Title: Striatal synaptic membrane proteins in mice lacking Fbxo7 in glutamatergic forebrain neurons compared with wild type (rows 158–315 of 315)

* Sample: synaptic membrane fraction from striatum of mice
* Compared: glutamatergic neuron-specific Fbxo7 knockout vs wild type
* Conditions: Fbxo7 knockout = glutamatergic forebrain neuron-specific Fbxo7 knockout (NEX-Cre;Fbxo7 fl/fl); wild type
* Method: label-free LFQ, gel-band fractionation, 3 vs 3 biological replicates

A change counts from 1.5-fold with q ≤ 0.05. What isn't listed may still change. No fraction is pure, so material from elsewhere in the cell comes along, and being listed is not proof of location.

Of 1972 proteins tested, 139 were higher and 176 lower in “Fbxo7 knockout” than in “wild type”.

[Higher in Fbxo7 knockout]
gene,accession,protein,factor,replicates_agreeing
Rpl5,P47962,Large ribosomal subunit protein uL18,1.7x,3/3
Rps18,P62270,Small ribosomal subunit protein uS13,1.7x,3/3
Dmd,P11531,Dystrophin,1.7x,3/3
Pdia4,P08003,Protein disulfide-isomerase A4,1.7x,3/3
Dag1,Q62165,Dystroglycan 1,1.7x,3/3
Decr1,Q9CQ62,"2,4-dienoyl-CoA reductase [(3E)-enoyl-CoA-producing], mitochondrial",1.6x,3/3
Cpne2,P59108,Copine-2,1.6x,3/3
Dhrs1,Q99L04,Dehydrogenase/reductase SDR family member 1,1.6x,3/3
Farp1,F8VPU2,"FERM, ARHGEF and pleckstrin domain-containing protein 1",1.6x,3/3
Hacl1,Q9QXE0,2-hydroxyacyl-CoA lyase 1,1.6x,2/2
Adcyap1r1,P70205,Pituitary adenylate cyclase-activating polypeptide type I receptor,1.6x,3/3
Jam2,Q9JI59,Junctional adhesion molecule B,1.6x,3/3
Rmdn1,Q9DCV4,Regulator of microtubule dynamics protein 1,1.6x,2/2
Emd,O08579,Emerin,1.6x,3/3
Acox1,Q9R0H0,Peroxisomal acyl-coenzyme A oxidase 1,1.6x,3/3
Scarb2,O35114,Lysosome membrane protein 2,1.6x,3/3
Ndrg1,Q62433,Protein NDRG1,1.6x,3/3
Itgb1,P09055,Integrin beta-1,1.6x,3/3
Ephx1,Q9D379,Epoxide hydrolase 1,1.6x,3/3
Anxa5,P48036,Annexin A5,1.6x,3/3
Itm2c,Q91VK4,Integral membrane protein 2C,1.6x,3/3
Rps14,P62264,Small ribosomal subunit protein uS11,1.6x,3/3
Gja1,P23242,Gap junction alpha-1 protein,1.6x,3/3
Mag,P20917,Myelin-associated glycoprotein,1.6x,3/3
Cds2,Q99L43,Phosphatidate cytidylyltransferase 2,1.6x,3/3
Lamp2,P17047,Lysosome-associated membrane glycoprotein 2,1.6x,3/3
Rrbp1,Q99PL5,Ribosome-binding protein 1,1.6x,3/3
Rpsa,P14206,Small ribosomal subunit protein uS2,1.6x,3/3
Jam3,Q9D8B7,Junctional adhesion molecule C,1.6x,3/3
Hsd17b4,P51660,Peroxisomal multifunctional enzyme type 2,1.6x,3/3
Ncan,P55066,Neurocan core protein,1.6x,3/3
Ache,P21836,Acetylcholinesterase,1.6x,3/3
Acsl6,Q91WC3,Long-chain-fatty-acid--CoA ligase 6,1.6x,3/3
Lrrc8a,Q80WG5,Volume-regulated anion channel subunit LRRC8A,1.6x,3/3
Ptpra,P18052,Receptor-type tyrosine-protein phosphatase alpha,1.6x,3/3
Rps6,P62754,Small ribosomal subunit protein eS6,1.6x,2/2
Entpd2,O55026,Ectonucleoside triphosphate diphosphohydrolase 2,1.6x,3/3
Itpr1,P11881,"Inositol 1,4,5-trisphosphate-gated calcium channel ITPR1",1.6x,3/3
Mtdh,Q80WJ7,Protein LYRIC,1.6x,3/3
Ech1,O35459,"Delta(3,5)-Delta(2,4)-dienoyl-CoA isomerase, mitochondrial",1.6x,3/3
Cdkl5,Q3UTQ8,Cyclin-dependent kinase-like 5,1.6x,3/3
Mavs,Q8VCF0,Mitochondrial antiviral-signaling protein,1.5x,3/3
Cnnm2,Q3TWN3,Metal transporter CNNM2,1.5x,3/3
Slc7a5,Q9Z127,Large neutral amino acids transporter small subunit 1,1.5x,3/3
Tmem132a,Q922P8,Transmembrane protein 132A,1.5x,3/3
Nt5e,Q61503,5'-nucleotidase,1.5x,3/3
Slc4a4,O88343,Electrogenic sodium bicarbonate cotransporter 1,1.5x,3/3
Sdc4,O35988,Syndecan-4,1.5x,3/3
Pdia6,Q922R8,Protein disulfide-isomerase A6,1.5x,3/3
Adgrl2,Q8JZZ7,Adhesion G protein-coupled receptor L2,1.5x,3/3
Rps3a,P97351,Small ribosomal subunit protein eS1,1.5x,3/3
Ptprj,Q64455,Receptor-type tyrosine-protein phosphatase eta,1.5x,3/3
Clptm1,Q8VBZ3,Putative lipid scramblase CLPTM1,1.5x,3/3
Itm2b,O89051,Integral membrane protein 2B,1.5x,3/3
Dhrs4,Q99LB2,Dehydrogenase/reductase SDR family member 4,1.5x,3/3
Preb,Q9WUQ2,Guanine nucleotide-exchange factor SEC12,1.5x,3/3
Hdlbp,Q8VDJ3,Vigilin,1.5x,3/3
Msn,P26041,Moesin,1.5x,3/3
Lgi2,Q8K4Z0,Leucine-rich repeat LGI family member 2,1.5x,3/3
Nnt,Q61941,"NAD(P) transhydrogenase, mitochondrial",1.5x,3/3
Atad1,Q9D5T0,Outer mitochondrial transmembrane helix translocase,1.5x,3/3

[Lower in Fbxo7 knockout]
gene,accession,description,factor,replicates_agreeing
Tpd52,Q62393,Tumor protein D52,1.8x,2/2
Pdk2,Q9JK42,"[Pyruvate dehydrogenase (acetyl-transferring)] kinase isozyme 2, mitochondrial",1.8x,3/3
Kctd16,Q5DTY9,BTB/POZ domain-containing protein KCTD16,1.8x,3/3
Ppp2r5a,Q6PD03,Serine/threonine-protein phosphatase 2A 56 kDa regulatory subunit alpha isoform,1.8x,3/3
Ranbp1,P34022,Ran-specific GTPase-activating protein,1.8x,2/2
Ap2s1,P62743,AP-2 complex subunit sigma,1.8x,3/3
Rims1,Q99NE5,Regulating synaptic membrane exocytosis protein 1,1.7x,3/3
Pclo,Q9QYX7,Protein piccolo,1.7x,3/3
Dpysl4,O35098,Dihydropyrimidinase-related protein 4,1.7x,3/3
Tollip,Q9QZ06,Toll-interacting protein,1.7x,2/2
Hpca,P84075,Neuron-specific calcium-binding protein hippocalcin,1.7x,3/3
Tuba1a/Tuba3a,P68369,Tubulin alpha-1A chain,1.7x,3/3
Basp1,Q91XV3,Brain acid soluble protein 1,1.7x,3/3
Ppp1cc,P63087,Serine/threonine-protein phosphatase PP1-gamma catalytic subunit,1.7x,2/2
Fkbp1a,P26883,Peptidyl-prolyl cis-trans isomerase FKBP1A,1.7x,3/3
Nme1,P15532,Nucleoside diphosphate kinase A,1.7x,3/3
Septin6,Q9R1T4,Septin-6,1.7x,3/3
Dpysl3,Q62188,Dihydropyrimidinase-related protein 3,1.7x,3/3
Sh3glb2,Q8R3V5,Endophilin-B2,1.7x,3/3
Ppp3cb,P48453,Serine/threonine-protein phosphatase 2B catalytic subunit beta isoform,1.7x,3/3
Dnajc6,Q80TZ3,Auxilin,1.7x,3/3
Coro1c,Q9WUM4,Coronin-1C,1.7x,3/3
Rras2,P62071,Ras-related protein R-Ras2,1.7x,3/3
Fam171a2,A2A699,Protein FAM171A2,1.7x,3/3
Trim3,Q9R1R2,Tripartite motif-containing protein 3,1.7x,2/2
Akap7,Q7TN79,A-kinase anchor protein 7 isoform gamma,1.7x,3/3
Tubb4b,P68372,Tubulin beta-4B chain,1.7x,3/3
Erc2,Q6PH08,ERC protein 2,1.7x,3/3
Pgam1,Q9DBJ1,Phosphoglycerate mutase 1,1.6x,3/3
Nudt3,Q9JI46,Diphosphoinositol polyphosphate phosphohydrolase 1,1.6x,2/2
Tppp,Q7TQD2,Tubulin polymerization-promoting protein,1.6x,3/3
Pgm2l1,Q8CAA7,"Glucose 1,6-bisphosphate synthase",1.6x,3/3
Cnrip1,Q5M8N0,CB1 cannabinoid receptor-interacting protein 1,1.6x,3/3
Mpc2,Q9D023,Mitochondrial pyruvate carrier 2,1.6x,3/3
Pak1,O88643,Serine/threonine-protein kinase PAK 1,1.6x,3/3
Git1,Q68FF6,ARF GTPase-activating protein GIT1,1.6x,3/3
Syn1,O88935,Synapsin-1,1.6x,3/3
Slc7a8,Q9QXW9,Large neutral amino acids transporter small subunit 2,1.6x,3/3
Stxbp1,O08599,Syntaxin-binding protein 1,1.6x,3/3
Ddt,O35215,D-dopachrome decarboxylase,1.6x,3/3
Gng2,P63213,Guanine nucleotide-binding protein G(I)/G(S)/G(O) subunit gamma-2,1.6x,3/3
Ak4,Q9WUR9,"Adenylate kinase 4, mitochondrial",1.6x,3/3
Gfra2,O08842,GDNF family receptor alpha-2,1.6x,3/3
Snph,Q80U23,Syntaphilin,1.6x,3/3
Lancl2,Q9JJK2,LanC-like protein 2,1.6x,3/3
Grm2,Q14BI2,Metabotropic glutamate receptor 2,1.6x,3/3
Ppfia3,P60469,Liprin-alpha-3,1.6x,3/3
Rufy3,Q9D394,Protein RUFY3,1.6x,3/3
Septin5,Q9Z2Q6,Septin-5,1.6x,3/3
Nptxr,Q99J85,Neuronal pentraxin receptor,1.6x,3/3
Cttn,Q60598,Src substrate cortactin,1.6x,3/3
Idh3g,P70404,"Isocitrate dehydrogenase [NAD] subunit gamma 1, mitochondrial",1.6x,3/3
Wdr1,O88342,WD repeat-containing protein 1,1.6x,3/3
Tubb3,Q9ERD7,Tubulin beta-3 chain,1.6x,3/3
Anxa11,P97384,Annexin A11,1.6x,3/3
Ykt6,Q9CQW1,Synaptobrevin homolog YKT6,1.6x,3/3
Tuba4a,P68368,Tubulin alpha-4A chain,1.6x,3/3
Mif,P34884,Macrophage migration inhibitory factor,1.6x,3/3
Arf6,P62331,ADP-ribosylation factor 6,1.6x,2/2
Gak,Q99KY4,Cyclin-G-associated kinase,1.6x,2/2
Cadps,Q80TJ1,Calcium-dependent secretion activator 1,1.6x,3/3
Ldha,P06151,L-lactate dehydrogenase A chain,1.6x,3/3
Fscn1,Q61553,Fascin,1.6x,3/3
Ndufb11,O09111,"NADH dehydrogenase [ubiquinone] 1 beta subcomplex subunit 11, mitochondrial",1.6x,3/3
Hspe1,Q64433,"10 kDa heat shock protein, mitochondrial",1.6x,3/3
Dclk1,Q9JLM8,Serine/threonine-protein kinase DCLK1,1.6x,3/3
Me3,Q8BMF3,"NADP-dependent malic enzyme, mitochondrial",1.6x,3/3
Ehd3,Q9QXY6,EH domain-containing protein 3,1.6x,3/3
Wasf1,Q8R5H6,Actin-binding protein WASF1,1.6x,3/3
Srcin1,Q9QWI6,SRC kinase signaling inhibitor 1,1.6x,3/3
Stx1a,O35526,Syntaxin-1A,1.6x,3/3
Myadm,O35682,Myeloid-associated differentiation marker,1.6x,3/3
Ndufs5,Q99LY9,NADH dehydrogenase [ubiquinone] iron-sulfur protein 5,1.6x,3/3
Aldh1b1,Q9CZS1,"Aldehyde dehydrogenase X, mitochondrial",1.6x,3/3
Mtpn,P62774,Myotrophin,1.5x,2/2
Gsk3a,Q2NL51,Glycogen synthase kinase-3 alpha,1.5x,3/3
Gps1,Q99LD4,COP9 signalosome complex subunit 1,1.5x,3/3
Arhgef7,Q9ES28,Rho guanine nucleotide exchange factor 7,1.5x,2/2
Myo18a,Q9JMH9,Unconventional myosin-XVIIIa,1.5x,3/3
Septin3,Q9Z1S5,Neuronal-specific septin-3,1.5x,3/3
Acot9/Acot10,Q9R0X4,"Acyl-coenzyme A thioesterase 9, mitochondrial",1.5x,3/3
Ildr2,B5TVM2,Immunoglobulin-like domain-containing receptor 2,1.5x,3/3
Cacnb3,P54285,Voltage-dependent L-type calcium channel subunit beta-3,1.5x,3/3
Cdc42,P60766,Cell division control protein 42 homolog,1.5x,3/3
Mapre3,Q6PER3,Microtubule-associated protein RP/EB family member 3,1.5x,3/3
Tbc1d24,Q3UUG6,TBC1 domain family member 24,1.5x,2/2
Rapgef4,Q9EQZ6,Rap guanine nucleotide exchange factor 4,1.5x,3/3
Ppp5c,Q60676,Serine/threonine-protein phosphatase 5,1.5x,3/3
Gls,D3Z7P3,"Glutaminase kidney isoform, mitochondrial",1.5x,3/3
Rogdi,Q3TDK6,Protein rogdi homolog,1.5x,3/3
Add1,Q9QYC0,Alpha-adducin,1.5x,3/3
Pgp,Q8CHP8,Glycerol-3-phosphate phosphatase,1.5x,3/3
Pcmt1,P23506,Protein-L-isoaspartate(D-aspartate) O-methyltransferase,1.5x,3/3
Ap2m1,P84091,AP-2 complex subunit mu,1.5x,3/3
Tubb2a/Tubb2b,Q7TMM9,Tubulin beta-2A chain,1.5x,3/3
Qdpr,Q8BVI4,Dihydropteridine reductase,1.5x,3/3
Arhgap1,Q5FWK3,Rho GTPase-activating protein 1,1.5x,3/3